## NPEPPS – Aminopeptidase in Macaca mulatta

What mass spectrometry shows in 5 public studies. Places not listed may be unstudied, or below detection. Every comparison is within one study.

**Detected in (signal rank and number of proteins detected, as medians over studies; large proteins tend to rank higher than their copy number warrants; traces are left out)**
• dorsolateral prefrontal cortex: no. 78 of 1100 (1 study)
• hippocampus: no. 290 of 5800 (1 study)
• seminal plasma: no. 170 of 1600 (1 study)
• hypothalamus: no. 340 of 6100 (1 study)
• entorhinal cortex: no. 160 of 1300 (1 study)
• primary visual cortex: no. 160 of 1200 (1 study)
• superior temporal gyrus: no. 380 of 6000 (1 study)
• frontal pole: no. 390 of 6000 (1 study)
• skeletal muscle: no. 280 of 2000 (1 study)
• supramarginal gyrus: no. 510 of 6200 (1 study)
• adrenal gland: no. 630 of 7100 (1 study)
• heart: no. 440 of 3300 (1 study)
• aortic arch: no. 590 of 4800 (1 study)
• pancreas: no. 630 of 5300 (1 study)
• fallopian tube: no. 740 of 6400 (1 study)
• carotid artery: no. 670 of 4500 (1 study)
• ovary: no. 670 of 4400 (1 study)
• ileocecum: no. 760 of 5300 (1 study)
• lung: no. 840 of 6200 (1 study)
• stomach: no. 880 of 6600 (1 study)
• pituitary gland: no. 940 of 7200 (1 study)
• kidney: no. 850 of 5900 (1 study)
• duodenum: no. 860 of 5900 (1 study)
• uterus: no. 780 of 4800 (1 study)
• thymus: no. 930 of 6800 (1 study)
• cecum: no. 1000 of 6500 (1 study)
• skin of back: no. 950 of 5300 (1 study)
• facial skin: no. 770 of 3400 (1 study)
• femoral vein: no. 770 of 3300 (1 study)
• thyroid gland: no. 1000 of 5000 (1 study)
• spleen: no. 1300 of 6400 (1 study)
• femoral artery: no. 980 of 3500 (1 study)
• liver: no. 1500 of 4900 (1 study)

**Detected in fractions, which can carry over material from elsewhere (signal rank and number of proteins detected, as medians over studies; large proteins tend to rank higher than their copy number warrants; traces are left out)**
• amniotic fluid, depleted of abundant proteins: no. 290 of 1300 (1 study)

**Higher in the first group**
• lens nucleus of female rhesus macaques | water-insoluble vs water-soluble fraction, old | 3.1x (n=4)